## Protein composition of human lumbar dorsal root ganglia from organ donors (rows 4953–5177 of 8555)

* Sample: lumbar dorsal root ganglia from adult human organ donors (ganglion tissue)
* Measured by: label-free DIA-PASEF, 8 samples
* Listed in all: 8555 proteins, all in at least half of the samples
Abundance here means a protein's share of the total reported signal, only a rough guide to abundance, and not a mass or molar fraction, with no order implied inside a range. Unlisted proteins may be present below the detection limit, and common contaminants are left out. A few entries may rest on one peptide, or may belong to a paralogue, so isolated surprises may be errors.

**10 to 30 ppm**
* ATP-binding cassette sub-family A member 9 (ABCA9) [Q8IUA7]
* ATP-dependent translocase ABCB1 (ABCB1) [P08183]
* ATP-binding cassette sub-family B member 10, mitochondrial (ABCB10) [Q9NRK6]
* Protein argonaute-3 (AGO3) [Q9H9G7]
* Ferroptosis suppressor protein 1 (AIFM2) [Q9BRQ8]
* A-kinase anchor protein 8-like (AKAP8L) [Q9ULX6]
* RAC-beta serine/threonine-protein kinase (AKT2) [P31751]
* RAC-gamma serine/threonine-protein kinase (AKT3) [Q9Y243]
* Serine/threonine-protein phosphatase 6 regulatory ankyrin repeat subunit C (ANKRD52) [Q8NB46]
* Rho GTPase-activating protein 39 (ARHGAP39) [Q9C0H5]
* Rho GTPase-activating protein 5 (ARHGAP5) [Q13017]
* Rho guanine nucleotide exchange factor 4 (ARHGEF4) [Q9NR80]
* Armadillo repeat-containing protein 6 (ARMC6) [Q6NXE6]
* Activating signal cointegrator 1 complex subunit 2 (ASCC2) [Q9H1I8]
* Alpha-tubulin N-acetyltransferase 1 (ATAT1) [Q5SQI0]
* Arginyl-tRNA--protein transferase 1 (ATE1) [O95260]
* Autophagy-related protein 2 homolog B (ATG2B) [Q96BY7]
* Renin receptor (ATP6AP2) [O75787]
* ATP synthase mitochondrial F1 complex assembly factor 1 (ATPAF1) [Q5TC12]
* Transcriptional regulator ATRX (ATRX) [P46100]
* Cholinesterase (BCHE) [P06276]
* Breakpoint cluster region protein (BCR) [P11274]
* Protein bicaudal D homolog 2 (BICD2) [Q8TD16]
* Ashwin (C2orf49) [Q9BVC5]
* Voltage-dependent L-type calcium channel subunit beta-3 (CACNB3) [P54284]
* Coiled-coil domain-containing protein 39 (CCDC39) [Q9UFE4]
* Cyclin-dependent kinase 2 (CDK2) [P24941]
* Cyclin-dependent kinase 9 (CDK9) [P50750]
* Cyclin-dependent kinase 4 inhibitor C (CDKN2C) [P42773]
* Cerebellar degeneration-related protein 2-like (CDR2L) [Q86X02]
* Centrosomal protein of 170 kDa protein B (CEP170B) [Q9Y4F5]
* CGG triplet repeat-binding protein 1 (CGGBP1) [Q9UFW8]
* Choline dehydrogenase, mitochondrial (CHDH) [Q8NE62]
* Calcium homeostasis endoplasmic reticulum protein (CHERP) [Q8IWX8]
* Carbohydrate sulfotransferase 14 (CHST14) [Q8NCH0]
* Cytosolic iron-sulfur assembly component 2B (CIAO2B) [Q9Y3D0]
* Chloride channel protein 2 (CLCN2) [P51788]
* C-type lectin domain family 11 member A (CLEC11A) [Q9Y240]
* COX assembly mitochondrial protein 2 homolog (CMC2) [Q9NRP2]
* Conserved oligomeric Golgi complex subunit 3 (COG3) [Q96JB2]
* COMM domain-containing protein 3 (COMMD3) [Q9UBI1]
* COMM domain-containing protein 7 (COMMD7) [Q86VX2]
* Heme A synthase COX15 (COX15) [Q7KZN9]
* Protein disulfide isomerase CRELD2 (CRELD2) [Q6UXH1]
* Cysteine sulfinic acid decarboxylase (CSAD) [Q9Y600]
* CTD small phosphatase-like protein (CTDSPL) [O15194]
* Catenin delta-2 (CTNND2) [Q9UQB3]
* RNA polymerase-associated protein CTR9 homolog (CTR9) [Q6PD62]
* CUX1
* Death-associated protein kinase 1 (DAPK1) [P53355]
* DDB1- and CUL4-associated factor 11 (DCAF11) [Q8TEB1]
* DNA damage-binding protein 2 (DDB2) [Q92466]
* Discoidin domain-containing receptor 2 (DDR2) [Q16832]
* ATP-dependent RNA helicase DDX24 (DDX24) [Q9GZR7]
* Sphingolipid delta(4)-desaturase DES1 (DEGS1) [O15121]
* Diacylglycerol kinase epsilon (DGKE) [P52429]
* Dimethyladenosine transferase (DIMT1) [Q9UNQ2]
* DIS3-like exonuclease 2 (DIS3L2) [Q8IYB7]
* Distal membrane-arm assembly complex protein 1 (DMAC1) [Q96GE9]
* DmX-like protein 1 (DMXL1) [Q9Y485]
* DnaJ homolog subfamily C member 5 (DNAJC5) [Q9H3Z4]
* Dermatan-sulfate epimerase (DSE) [Q9UL01]
* Elongator complex protein 2 (ELP2) [Q6IA86]
* Cytosolic endo-beta-N-acetylglucosaminidase (ENGASE) [Q8NFI3]
* Glutamyl aminopeptidase (ENPEP) [Q07075]
* Ectonucleoside triphosphate diphosphohydrolase 6 (ENTPD6) [O75354]
* Ephrin type-B receptor 2 (EPHB2) [P29323]
* Acyl-CoA (8-3)-desaturase (FADS1) [O60427]
* Membrane protein FAM174A (FAM174A) [Q8TBP5]
* Protein FAM219B (FAM219B) [Q5XKK7]
* Fibronectin type-III domain-containing protein 3A (FNDC3A) [Q9Y2H6]
* Forkhead box protein K1 (FOXK1) [P85037]
* Ribosome-releasing factor 2, mitochondrial (GFM2) [Q969S9]
* Gamma-glutamylaminecyclotransferase (GGACT) [Q9BVM4]
* Golgi phosphoprotein 3-like (GOLPH3L) [Q9H4A5]
* G-protein coupled receptor 37-like 1 (GPR37L1) [O60883]
* Maleylacetoacetate isomerase (GSTZ1) [O43708]
* General transcription factor 3C polypeptide 5 (GTF3C5) [Q9Y5Q8]
* E3 ubiquitin-protein ligase HACE1 (HACE1) [Q8IYU2]
* Hemoglobin subunit epsilon (HBE1) [P02100]
* Hemicentin-1 (HMCN1) [Q96RW7]
* Probable non-functional immunoglobulin heavy variable 3-35 (IGHV3-35) [A0A0C4DH35]
* Immunoglobulin kappa variable 1-12 (IGKV1-12) [A0A0C4DH73]
* Inhibitor of nuclear factor kappa-B kinase-interacting protein (IKBIP) [Q70UQ0]
* Integrin-linked kinase-associated serine/threonine phosphatase 2C (ILKAP) [Q9H0C8]
* Protein IMPACT (IMPACT) [Q9P2X3]
* Integrator complex subunit 3 (INTS3) [Q68E01]
* Iron-sulfur cluster assembly 2 homolog, mitochondrial (ISCA2) [Q86U28]
* KN motif and ankyrin repeat domain-containing protein 3 (KANK3) [Q6NY19]
* BTB/POZ domain-containing protein KCTD8 (KCTD8) [Q6ZWB6]
* Lysine-specific demethylase 3B (KDM3B) [Q7LBC6]
* Kinesin-like protein KIF13A (KIF13A) [Q9H1H9]
* Kinesin-like protein KIF3B (KIF3B) [O15066]
* La-related protein 4 (LARP4) [Q71RC2]
* Apolipoprotein(a) (LPA) [P08519]
* Leucine-rich repeat-containing protein 25 (LRRC25) [Q8N386]
* Protein LSM14 homolog B (LSM14B) [Q9BX40]
* Lactotransferrin (LTF) [P02788]
* Lymphocyte antigen 6D (LY6D) [Q14210]
* Membrane-associated guanylate kinase, WW and PDZ domain-containing protein 2 (MAGI2) [Q86UL8]
* Endoplasmic reticulum mannosyl-oligosaccharide 1,2-alpha-mannosidase (MAN1B1) [Q9UKM7]
* Epididymis-specific alpha-mannosidase (MAN2B2) [Q9Y2E5]
* Mitogen-activated protein kinase kinase kinase 20 (MAP3K20) [Q9NYL2]
* Methyl-CpG-binding domain protein 2 (MBD2) [Q9UBB5]
* Malonyl-CoA-acyl carrier protein transacylase, mitochondrial (MCAT) [Q8IVS2]
* Lysosomal dipeptide transporter MFSD1 (MFSD1) [Q9H3U5]
* Major facilitator superfamily domain-containing protein 6 (MFSD6) [Q6ZSS7]
* Calcium uptake protein 3, mitochondrial (MICU3) [Q86XE3]
* Misshapen-like kinase 1 (MINK1) [Q8N4C8]
* Methylmalonic aciduria type A protein, mitochondrial (MMAA) [Q8IVH4]
* Molybdenum cofactor biosynthesis protein 1 (MOCS1) [Q9NZB8]
* DNA mismatch repair protein Msh6 (MSH6) [P52701]
* Male-specific lethal 1 homolog (MSL1) [Q68DK7]
* Protein misato homolog 1 (MSTO1) [Q9BUK6]
* Mitochondrial fission regulator 1-like (MTFR1L) [Q9H019]
* Phosphatidylinositol-3-phosphate phosphatase MTMR1 (MTMR1) [Q13613]
* Multivesicular body subunit 12B (MVB12B) [Q9H7P6]
* Myosin-IIIb (MYO3B) [Q8WXR4]
* Unconventional myosin-IXb (MYO9B) [Q13459]
* N-acetylated-alpha-linked acidic dipeptidase 2 (NAALAD2) [Q9Y3Q0]
* Glutamine-dependent NAD(+) synthetase (NADSYN1) [Q6IA69]
* Asparaginyl-tRNA synthetase (NARS2) [Q96I59]
* Neutrophil cytosol factor 4 (NCF4) [Q15080]
* Necdin (NDN) [Q99608]
* Negative elongation factor A (NELFA) [Q9H3P2]
* Peptide-N(4)-(N-acetyl-beta-glucosaminyl)asparagine amidase (NGLY1) [Q96IV0]
* NHS-like protein 2 (NHSL2) [Q5HYW2]
* Nucleolar protein 11 (NOL11) [Q9H8H0]
* RNA-binding protein Nova-1 (NOVA1) [P51513]
* Glucocorticoid receptor (NR3C1) [P04150]
* NRXN1
* BDNF/NT-3 growth factors receptor (NTRK2) [Q16620]
* NudC domain-containing protein 1 (NUDCD1) [Q96RS6]
* Nucleoporin p58/p45 (NUP58) [Q9BVL2]
* Nuclear pore complex protein Nup85 (NUP85) [Q9BW27]
* Oncostatin-M-specific receptor subunit beta (OSMR) [Q99650]
* Ubiquitin thioesterase otulin (OTULIN) [Q96BN8]
* Transmembrane prolyl 4-hydroxylase (P4HTM) [Q9NXG6]
* Phosphofurin acidic cluster sorting protein 2 (PACS2) [Q86VP3]
* Peptidyl-glycine alpha-amidating monooxygenase (PAM) [P19021]
* Pantothenate kinase 2, mitochondrial (PANK2) [Q9BZ23]
* Poly(A) polymerase alpha (PAPOLA) [P51003]
* Poly(A)-specific ribonuclease PARN (PARN) [O95453]
* Protein polybromo-1 (PBRM1) [Q86U86]
* mRNA (2'-O-methyladenosine-N(6)-)-methyltransferase (PCIF1) [Q9H4Z3]
* 3-phosphoinositide-dependent protein kinase 1 (PDPK1) [O15530]
* Plasmanylethanolamine desaturase 1 (PEDS1) [A5PLL7]
* Peroxisomal targeting signal 1 receptor (PEX5) [P50542]
* GPI inositol-deacylase (PGAP1) [Q75T13]
* Phosphatidylinositol 4-kinase beta (PI4KB) [Q9UBF8]
* Phosphatidylinositol 4,5-bisphosphate 3-kinase catalytic subunit alpha isoform (PIK3CA) [P42336]
* Phosphatidylinositol 4,5-bisphosphate 3-kinase catalytic subunit delta isoform (PIK3CD) [O00329]
* 1-phosphatidylinositol 4,5-bisphosphate phosphodiesterase delta-3 (PLCD3) [Q8N3E9]
* 1-phosphatidylinositol 4,5-bisphosphate phosphodiesterase delta-4 (PLCD4) [Q9BRC7]
* 1-phosphatidylinositol 4,5-bisphosphate phosphodiesterase eta-1 (PLCH1) [Q4KWH8]
* Protein O-mannosyl-transferase 2 (POMT2) [Q9UKY4]
* Serum paraoxonase/lactonase 3 (PON3) [Q15166]
* Ribonuclease P protein subunit p20 (POP7) [O75817]
* POU domain, class 3, transcription factor 2 (POU3F2) [P20265]
* Serine/threonine-protein phosphatase 2A 56 kDa regulatory subunit alpha isoform (PPP2R5A) [Q15172]
* 5'-AMP-activated protein kinase subunit gamma-2 (PRKAG2) [Q9UGJ0]
* Protein kinase C epsilon type (PRKCE) [Q02156]
* U4/U6 small nuclear ribonucleoprotein Prp4 (PRPF4) [O43172]
* Pumilio homolog 2 (PUM2) [Q8TB72]
* Poliovirus receptor (PVR) [P15151]
* Periodic tryptophan protein 2 homolog (PWP2) [Q15269]
* Ras-related protein Rab-24 (RAB24) [Q969Q5]
* Ras-related protein Rab-7L1 (RAB29) [O14966]
* RABGAP1L
* Rab-like protein 2A (RABL2A) [Q9UBK7]
* Ran-binding protein 9 (RANBP9) [Q96S59]
* Ras GTPase-activating protein 3 (RASA3) [Q14644]
* Retinoblastoma-binding protein 5 (RBBP5) [Q15291]
* RNA-binding protein 5 (RBM5) [P52756]
* Raftlin-2 (RFTN2) [Q52LD8]
* Regucalcin (RGN) [Q15493]
* Regulator of G-protein signaling 22 (RGS22) [Q8NE09]
* Inactive rhomboid protein 2 (RHBDF2) [Q6PJF5]
* N-acetylaspartylglutamate synthase A (RIMKLA) [Q8IXN7]
* RAD50-interacting protein 1 (RINT1) [Q6NUQ1]
* Rho family-interacting cell polarization regulator 1 (RIPOR1) [Q6ZS17]
* E3 ubiquitin-protein ligase RNF181 (RNF181) [Q9P0P0]
* Roundabout homolog 1 (ROBO1) [Q9Y6N7]
* Regulation of nuclear pre-mRNA domain-containing protein 1A (RPRD1A) [Q96P16]
* Ribonucleoside-diphosphate reductase large subunit (RRM1) [P23921]
* RRP12-like protein (RRP12) [Q5JTH9]
* Thialysine N-epsilon-acetyltransferase (SAT2) [Q96F10]
* Semaphorin-7A (SEMA7A) [O75326]
* O-phosphoseryl-tRNA(Sec) selenium transferase (SEPSECS) [Q9HD40]
* SH3 domain-binding protein 4 (SH3BP4) [Q9P0V3]
* Long-chain fatty acid transport protein 3 (SLC27A3) [Q5K4L6]
* Solute carrier family 2, facilitated glucose transporter member 5 (SLC2A5) [P22732]
* Zinc transporter ZIP11 (SLC39A11) [Q8N1S5]
* U4/U6.U5 small nuclear ribonucleoprotein 27 kDa protein (SNRNP27) [Q8WVK2]
* Sterol O-acyltransferase 1 (SOAT1) [P35610]
* Son of sevenless homolog 1 (SOS1) [Q07889]
* Ankyrin repeat domain-containing protein SOWAHC (SOWAHC) [Q53LP3]
* Cytospin-B (SPECC1) [Q5M775]
* Cytospin-A (SPECC1L) [Q69YQ0]
* SLIT-ROBO Rho GTPase-activating protein 3 (SRGAP3) [O43295]
* Soluble scavenger receptor cysteine-rich domain-containing protein SSC5D (SSC5D) [A1L4H1]
* Syntaxin-18 (STX18) [Q9P2W9]
* TBC domain-containing protein kinase-like protein (TBCK) [Q8TEA7]
* Transforming growth factor-beta receptor-associated protein 1 (TGFBRAP1) [Q8WUH2]
* Toll-like receptor 2 (TLR2) [O60603]
* Tubulin polymerization-promoting protein (TPPP) [O94811]
* Triple functional domain protein (TRIO) [O75962]
* Tetratricopeptide repeat protein 5 (TTC5) [Q8N0Z6]
* Tumor suppressor candidate 2 (TUSC2) [O75896]
* Ubiquitin-associated protein 2 (UBAP2) [Q5T6F2]
* Ubiquitin-conjugating enzyme E2 A (UBE2A) [P49459]
* Ubiquitin-conjugating enzyme E2 D1 (UBE2D1) [P51668]
* E3 ubiquitin-protein ligase UBR2 (UBR2) [Q8IWV8]
* Ubiquitin-conjugating enzyme E2 variant 3 (UEVLD) [Q8IX04]
* Ubiquitin carboxyl-terminal hydrolase 24 (USP24) [Q9UPU5]
* Vacuolar protein sorting-associated protein 8 homolog (VPS8) [Q8N3P4]
* pre-mRNA 3' end processing protein WDR33 (WDR33) [Q9C0J8]
* WD repeat-containing protein 70 (WDR70) [Q9NW82]
* WD repeat-containing protein 81 (WDR81) [Q562E7]
* DNA repair protein XRCC4 (XRCC4) [Q13426]
* Zinc finger FYVE domain-containing protein 16 (ZFYVE16) [Q7Z3T8]
* Protrudin (ZFYVE27) [Q5T4F4]
* Zinc finger MIZ domain-containing protein 2 (ZMIZ2) [Q8NF64]
* MYND-type zinc finger-containing chromatin reader ZMYND8 (ZMYND8) [Q9ULU4]
* E3 ubiquitin-protein ligase ZNF598 (ZNF598) [Q86UK7]